Title: Human MCF10A breast epithelial cells treated with the manganese SOD mimetic Mn2L2

Mn2L2 is a dinuclear manganese complex built on a di(2-pyridyl)methylamine–phenol ligand. It mimics both superoxide dismutase and catalase, the enzymes that break down superoxide and hydrogen peroxide. Non-tumorigenic MCF10A mammary epithelial cells were exposed to the complex and compared with untreated cells by label-free proteomics.

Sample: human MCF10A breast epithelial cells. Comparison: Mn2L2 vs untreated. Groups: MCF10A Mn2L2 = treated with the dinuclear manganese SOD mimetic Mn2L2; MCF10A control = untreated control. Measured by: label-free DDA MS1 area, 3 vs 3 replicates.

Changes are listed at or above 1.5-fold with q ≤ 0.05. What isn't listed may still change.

Of 2551 proteins tested, 6 were higher and 4 lower in “MCF10A Mn2L2” than in “MCF10A control”.

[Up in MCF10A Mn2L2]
* CRABP2, Cellular retinoic acid-binding protein 2 [P29373] | 4.8×, 3/3 agree
* AKR1C2, Aldo-keto reductase family 1 member C2 [P52895] | 3.5×, 3/3 agree
* EPHX1, Epoxide hydrolase 1 [P07099] | 3×, 3/3 agree
* NQO1, NAD(P)H dehydrogenase [quinone] 1 [P15559] | 2.5×, 3/3 agree
* NDRG1, Protein NDRG1 [Q92597] | 2.2×, 3/3 agree
* GCLC, Glutamate--cysteine ligase catalytic subunit [P48506] | 2.1×, 3/3 agree

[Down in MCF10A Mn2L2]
* GLUL, Glutamine synthetase [P15104] | 5×, 3/3 agree
* SRPK1, SRSF protein kinase 1 [Q96SB4] | 4.2×, 3/3 agree
* SDHB, Succinate dehydrogenase [ubiquinone] iron-sulfur subunit, mitochondrial [P21912] | 3.6×, 3/3 agree
* TACSTD2, Tumor-associated calcium signal transducer 2 [P09758] | 3.1×, 3/3 agree

Several of the raised proteins are classic targets of the NRF2 antioxidant-response transcription factor: NQO1, the glutamate–cysteine ligase catalytic subunit GCLC, AKR1C2 and microsomal epoxide hydrolase EPHX1. This points to a redox-driven adaptive response. Glutamine synthetase and the succinate dehydrogenase subunit SDHB are among the decreased proteins.